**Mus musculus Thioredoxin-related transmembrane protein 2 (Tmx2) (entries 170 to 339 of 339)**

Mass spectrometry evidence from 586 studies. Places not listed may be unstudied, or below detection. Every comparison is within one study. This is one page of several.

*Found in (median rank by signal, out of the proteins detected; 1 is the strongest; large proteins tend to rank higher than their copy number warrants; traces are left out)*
calvarial osteoblasts	#2500 of 4800 (1 study)
activated CD4+ T cells	#2400 of 4600 (2 studies, 2100 to 2700)
microglia	#2800 of 6100 (8 studies, middle half 2600 to 3200)
LLC cells	#2600 of 5500 (1 study)
ileum	#2800 of 6100 (1 study)
granulosa cells	#2000 of 3200 (1 study)
bEnd.3 cells	#2600 of 5300 (2 studies)
lung	#3000 of 6800 (10 studies, middle half 2600 to 3500)
lymph node T cells	#3000 of 7000 (1 study)
activated splenocytes	#2600 of 5000 (1 study)
embryo head	#3100 of 7400 (1 study)
podocytes	#2700 of 5500 (2 studies, 1800 to 3500)
primary myoblasts	#2600 of 5000 (2 studies, 2400 to 2700)
gastrocnemius muscle	#2200 of 3800 (4 studies, 1700 to 2300)
spermatocytes	#3000 of 7000 (1 study)
cortical cultures	#2400 of 4200 (1 study)
distal colon	#2800 of 6000 (1 study)
alveolar macrophages	#2300 of 4000 (1 study)
cortical GFP-negative cells	#2300 of 3900 (2 studies, 2200 to 2300)
N9 microglia	#2900 of 6300 (1 study)
muscle stem cells	#2800 of 5900 (2 studies, 2300 to 3300)
NIH-3T3 cells	#2800 of 5800 (4 studies, 1800 to 3200)
glomerular endothelial cells	#2300 of 4000 (1 study)
head	#2800 of 5800 (1 study)
colon epithelial cells	#2600 of 4700 (5 studies, 1400 to 2900)
γδT17 cells	#2900 of 6100 (1 study)
muscle	#2200 of 3500 (2 studies)
nucleus pulposus	#2500 of 4300 (1 study)
ovary	#3200 of 6900 (2 studies, 2600 to 3800)
sublingual gland	#2400 of 3900 (1 study)
cortical cultures (Mus musculus with Human alphaherpesvirus 1)	#2500 of 4100 (1 study)
marginal zone B cells	#2700 of 4900 (1 study)
splenic marginal zone B cells	#2700 of 4900 (1 study)
skin fibroblasts	#2900 of 5400 (1 study)
pluripotent stem cells	#3300 of 7000 (1 study)
BV-2 cells	#3100 of 6200 (3 studies, 1700 to 4000)
spleen B cells	#3100 of 5900 (2 studies, 2800 to 3400)
peritoneal macrophages	#3300 of 6800 (1 study)
naive CD8+ T cells	#2800 of 4700 (2 studies, 2700 to 2800)
round spermatids	#3200 of 6100 (2 studies, 3100 to 3200)
paw skin	#3400 of 6900 (2 studies, 2800 to 4000)
cecum	#2700 of 4200 (1 study)
NSC-34 cells	#3300 of 6300 (1 study)
embryo	#3100 of 5700 (1 study)
KP-1 cells	#2500 of 3600 (1 study)
liver sinusoidal endothelial cells	#3400 of 6500 (1 study)
aorta	#2700 of 4200 (2 studies, 2400 to 3100)
MutuDC cells	#3400 of 6400 (1 study)
small cell lung cancer cells	#3200 of 5700 (1 study)
AML cells	#3300 of 5600 (1 study)
B cells	#3400 of 6000 (1 study)
cytotoxic T cells	#3600 of 6700 (4 studies, 3100 to 4200)
preCFU-E bone marrow progenitors	#3000 of 4400 (1 study)
CLU177 cells	#2900 of 4100 (1 study)
Th17 cells	#3500 of 6000 (1 study)
LM3 cells	#3500 of 5800 (1 study)
preosteoclasts	#3600 of 5600 (1 study)
gastruloids	#3500 of 5000 (1 study)
lung adenocarcinoma cells	#3700 of 5500 (1 study)
blood myeloid cells	#4100 of 6000 (1 study)
bone marrow inflammatory monocytes	#4400 of 6700 (1 study)
forearm bone	#4400 of 6400 (1 study)
femur	#4300 of 6200 (1 study)
ML-1 cells	#4900 of 7100 (1 study)

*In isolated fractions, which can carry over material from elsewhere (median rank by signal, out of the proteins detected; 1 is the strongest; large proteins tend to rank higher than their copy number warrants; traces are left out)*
B16-F10 cells, protein aggregates	#280 of 1400 (1 study)
intestine, integral membranes	#400 of 1900 (1 study)
kidney, integral membranes	#410 of 1700 (1 study)
neocortex, polysomes	#440 of 2000 (1 study)
brain microvessels, microvascular fragments	#1000 of 9100 (1 study)
brown adipocytes, mitochondria	#660 of 3200 (1 study)
hippocampus, autophagic vesicles	#500 of 1800 (1 study)
inferior colliculus, synaptosome-enriched P2 fraction	#820 of 4700 (1 study)
brain, extracellular vesicles	#820 of 3700 (1 study)
cerebral cortex, synaptosomes	#1100 of 6400 (2 studies, 930 to 1300)
heart, decellularized extracellular matrix	#720 of 2600 (1 study)
striatum synaptosomes, synaptosomes	#710 of 2500 (1 study)
brain and spinal cord, myelin	#960 of 4400 (1 study)
cerebellum, synaptic membranes	#800 of 3000 (1 study)
hippocampus, synaptosomes	#1000 of 4900 (4 studies, 880 to 1400)
spinal cord, insoluble fraction	#940 of 3800 (1 study)
cortical neuron soma, soma	#1200 of 5800 (1 study)
striatum, synaptic membranes	#850 of 3000 (1 study)
brain, synaptic vesicles	#880 of 3100 (1 study)
cortical neuron neurites, neurites	#1100 of 4500 (1 study)
mesothelial cells, cytosol	#1100 of 4200 (1 study)
heart, membranes	#1200 of 4900 (1 study)
heart left ventricle, soluble fraction	#1300 of 5500 (1 study)
cerebral cortex, synaptoneurosomes	#1600 of 8600 (1 study)
brain, membranes	#1100 of 4000 (2 studies, 1000 to 1100)
gonadal white adipocytes, culture medium	#1400 of 6900 (1 study)
pluripotent stem cells, chromatin	#1400 of 5600 (1 study)
cerebral cortex, cytosol	#1800 of 8200 (1 study)
bone marrow, membranes	#2000 of 8500 (1 study)
hippocampus, cytosol	#2000 of 7800 (1 study)
mesothelial cells, membranes	#1800 of 6000 (1 study)
embryonic stem cells, nucleus	#1900 of 6700 (1 study)
striatum, synaptosomes	#2100 of 7800 (1 study)

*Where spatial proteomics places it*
endoplasmic reticulum and golgi apparatus	E14TG2a cells
endoplasmic reticulum	cortical neurons

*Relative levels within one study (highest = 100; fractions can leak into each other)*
kidney 100, thymus 11, spleen 10
blastocyst 100, morula 29, 8-cell embryo 15
brain 100, kidney 50, liver 38
brain 100, stomach 57, heart 55, small intestine 47, down to lung 20
dorsal root ganglion 100, dorsal spinal cord 83, sciatic nerve 24, paw skin 11
fractions of neural stem cells: whole 100, nucleus 98, cytosol 38
fractions of 4T1 cells: 2800 g pellet 100, motile vesicles 95, blebbisomes 50, large extracellular vesicles 26, down to small extracellular vesicles 7

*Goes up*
mouse oocytes and preimplantation embryos; 8-cell embryo vs 4-cell embryo: quantified only in 8-cell (n=3)
primary B cells from mouse lymph nodes, activated in culture; LPS + IL-4 stimulation vs naive: 1.7x (n=3)
blastocysts from C57BL/6J female x PWK/PhJ male mice, cultured in vitro from 8-cell embryos vs full-grown oocytes of C57BL/6J female mice; blastocyst vs full-grown oocyte: 10x (n=2)
EpCAM+ colonic epithelial cells sorted from distal colon of C57BL/6 mice; wild-type C. rodentium-attached cells (6 dpi) vs uninfected: 2x (n=3)
EpCAM+ colonic epithelial cells sorted from distal colon of C57BL/6 mice; CRM12 C. rodentium-attached cells (6 dpi) vs uninfected: 2.2x (n=3)
in vitro activated cytotoxic T lymphocytes from mouse, maintained in IL-2; Usp30 knockout vs wild type, both restimulated with anti-CD3 for 4.5 h: 1.7x (n=4)
in vitro activated cytotoxic T lymphocytes from mouse, maintained in IL-2; Usp30 knockout vs wild type, both restimulated with anti-CD3 for 4.5 h plus cycloheximide: 1.8x (n=4)
cultured dorsal root ganglion explants of adult wild-type mice; oxaliplatin (50 uM, 48 h) vs vehicle: 1.6x (n=4)
46C mouse embryonic stem cells; 2i + LIF medium vs serum + LIF medium: 1.6x (n=2)
mouse embryonic stem cell-derived gastruloids; 72 h vs 0 h: 1.5x (n=3)
livers of adult female mice after 24 h fasting; hepatocyte Tsc1 knockout with RagA GTP vs wild type: 1.4x (n=4)
cytoplasmic fraction of livers from 3-month-old C57BL/6 mice; hepatocyte-specific Atg7 knockout vs control: 1.8x
cytoplasmic fraction of livers from 3-month-old C57BL/6 mice; hepatocyte Atg7 knockout with p62 T352A vs control: 1.7x
liver of mice; partial hepatectomy vs control: 2.1x (n=7)
cultured primary mouse mast cells; IgE, IL-4 and IL-33 vs untreated: 1.6x (n=4)
mouse embryonic fibroblast (MEF) cells; osmotic stress (sucrose 450 mosm/L, 24 h) vs control medium, both mock transfected: 3.4x (n=5)
mouse embryonic fibroblast (MEF) cells; osmotic stress (sucrose 450 mosm/L, 24 h) vs control medium, both Bpgm knockdown: 2.3x (n=5)
mouse oocytes and preimplantation embryos; morula vs 8-cell embryo: 1.8x (n=3)
neocortex lysate of CD-1 mice; E15.5 vs E14: 1.7x (n=3)
primary hepatocytes isolated from liver of adult male C57BL/6NTac mice and 2D-cultured vs liver of adult male C57BL/6NTac mice; 24 h 2D culture of primary hepatocytes vs whole liver: 2.7x (n=8)
sorted male germ cells from mouse testis; zygotene vs leptotene spermatocytes: 1.7x (n=3)
subcutaneous white adipose tissue of male C57BL/6J mice; cold (5 °C) vs thermoneutral (30 °C), 3 weeks: 1.8x (n=5)
murine T cells; hypoxia vs normoxia, wild type: 2.4x (n=4)
testes of adult mice; Mov10l1 conditional knockout vs littermate control: 1.5x (n=5)

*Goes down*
brown adipose tissue of mice; Emc3 knockout vs floxed control: 1.5x (n=3)
mouse embryonic stem cells (E14TG2a) differentiated towards epiblast-like cells; 48 h of epiblast-like cell induction vs untreated: 1.9x (n=4)
mouse embryonic stem cells (E14TG2a) differentiated towards epiblast-like cells; 72 h of epiblast-like cell induction vs untreated: 1.9x (n=4)
mouse E14Tg2a embryonic stem cells; serum/LIF steady state vs 2iL ground state: 1.9x (n=3)
mouse E14Tg2a embryonic stem cells; epiblast-like stem cells (72 h) vs 2iL ground state: 2.3x (n=3)
mouse E14Tg2a embryonic stem cells; 2iL to serum/LIF for 1 day vs 2iL: 1.6x (n=3)
mouse E14Tg2a embryonic stem cells; 2iL to serum/LIF for 3 days vs 2iL: 1.9x (n=3)
mouse E14Tg2a embryonic stem cells; 2iL to serum/LIF for 7 days vs 2iL: 1.9x (n=3)
epiblast-like cells differentiated for 48 h from mouse J1 embryonic stem cells vs naive mouse J1 embryonic stem cells cultured in 2i/LIF; epiblast-like cells (48 h differentiation) vs naive embryonic stem cells, both wild type: 1.7x (n=3)
medium conditioned for 24 h by gonadal white adipose tissue adipocytes from high-fat-diet-fed mice; medium from Atg7 knockout adipocytes vs medium from wild type adipocytes, both on high-fat diet: 1.6x (n=4)
heart tissue of mice; heterozygous Chchd10 mutant knock-in vs wild type: 1.7x (n=4)
neutrophils differentiated from mouse Hoxb8 cells for 4 days vs mouse Hoxb8 cell-derived progenitors, before differentiation; day 4 neutrophils vs day 0 progenitors, control cells: 2.5x (n=3)
immortalized bone-marrow-derived macrophages from mice; Pam3CSK4 priming then transfected lipid IVa vs untreated: quantified only in Untreated (n=3)
immortalized mouse macrophages (wild type); LPS (6 h) vs untreated: 1.8x (n=3)
immortalized mouse macrophages (wild type); LPS (24 h) vs untreated: 1.8x (n=3)
immortalized mouse macrophages with CRISPR MARCKS knockout; LPS (24 h) vs untreated, in MARCKS knockout cells: 1.6x (n=3)
kidney of adult mice; unilateral ureteral obstruction vs sham operation: 2.2x (n=5)
whole lenses of postnatal day 30 C57BL/6J mice vs whole lenses of postnatal day 1 C57BL/6J mice; postnatal day 30 vs postnatal day 1, wild type: 1.5x (n=3)
oocytes isolated from mouse ovaries; postnatal day 15 vs day 10: quantified only in P10 (n=6)
YFP-high sorted Purkinje neurons of mice; Mfn2 knockout vs control, at 8 weeks: 2.2x (n=3)
right ventricle of mice; Pkp2 conditional knockout vs control: 1.5x (n=5)
back skin of mice; old vs young: 1.5x (n=4)
spleen of C57BL/6J mice; 4 weeks vs 1 week of age: 1.5x (n=10)
superior mesenteric artery of 14-week-old mice; smooth muscle-specific LRP1 knockout vs wild type: quantified only in wild type (n=4)

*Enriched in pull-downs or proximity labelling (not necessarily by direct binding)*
streptavidin pull-downs of biotinylated proteins from isolated cortical blood vessels of adult mice with astrocyte-specific AAV expression; astrocyte TurboID endfoot pull-down vs tdTomato control pull-down, both PBS-injected: 2.3x (n=3)
RNA-bound peptides from brain cells of 12-week-old wild-type and R6/2 Huntington's disease model mice; UV cross-linked vs non-cross-linked, wild type: 2.3x (n=5)
streptavidin pull-downs of biotinylated proteins from cultured mouse embryonic cortical neurons; Myc-BirA*-TRIM67 deltaRING pull-down vs Myc-BirA* alone: 2.3x (n=2)
streptavidin pull-downs of mitochondrial proximity-labeled proteins from dissociated kidney cells of healthy C57BL/6 mice; photocatalyst CAT-S labeling vs no-catalyst control: 3x (n=3)
probe-labelled protein pull-downs from mouse PDA530 Met pancreatic cancer cells overexpressing ZDHHC20; ZDHHC20 Y181G vs wild-type ZDHHC20, both with C18-Bz palmitate probe: 2.4x (n=4)

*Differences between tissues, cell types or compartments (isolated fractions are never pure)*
extracellular vesicles from mouse 4T1 breast cancer cells; MoVes vs small EVs: 16x higher (n=3)
extracellular vesicles from mouse 4T1 breast cancer cells; MoVes vs large EVs: 3.1x higher (n=3)
Mus musculus; kidney vs brain: 1.4x lower (n=2)
Mus musculus; kidney vs brain: 2x lower (n=2)
Mus musculus; liver vs brain: 1.7x lower (n=2)
Mus musculus; liver vs brain: 2.7x lower (n=2)
Mus musculus; lung vs kidney: quantified only in kidney (n=3)
mouse neural stem cells; nucleus vs cytosol: 2.5x higher (n=4)
soleus muscle of mice, dissected into parts; tendon vs central muscle: quantified only in tendon (n=4)

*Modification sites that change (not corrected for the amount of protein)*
S211 phosphorylation (Q9D710): ULK1/ULK2 double knockout mouse embryonic fibroblasts; HBSS starvation (1 h) vs fed DMEM, in ULK1-re-expressing cells: 1.8x higher (n=5)
S274 phosphorylation (Q9D710): hippocampus of adult male C57BL/6N mice; pilocarpine-induced status epilepticus vs mock treatment, both 4 h after, diazepam given to both: 1.5x higher (n=4)